## BT_1340 – Putative lipopolysaccharide biosynthesis glycosyltransferase, Bacteroides thetaiotaomicron

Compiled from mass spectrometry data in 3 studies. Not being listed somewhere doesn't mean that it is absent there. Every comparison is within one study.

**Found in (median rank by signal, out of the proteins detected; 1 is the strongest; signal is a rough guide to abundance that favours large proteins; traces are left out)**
• cultured cells; no. 1200 of 2000 (2 studies, 1000 to 1300)

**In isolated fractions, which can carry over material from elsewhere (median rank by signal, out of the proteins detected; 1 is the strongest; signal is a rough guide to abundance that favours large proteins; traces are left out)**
• cultured cells, membranes; no. 560 of 3200 (1 study)

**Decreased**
• Bacteroides thetaiotaomicron VPI-5482 cultures in minimal medium; egg-white protein vs glucose as sole carbon source: 2.7x (n=3)
• Bacteroides thetaiotaomicron VPI-5482 cultures in minimal medium; yeast protein vs glucose as sole carbon source: 4x (n=3)
• whole cells of Bacteroides thetaiotaomicron VPI-5482; rokA (glucokinase) deletion vs wild type: 1.5x (n=5)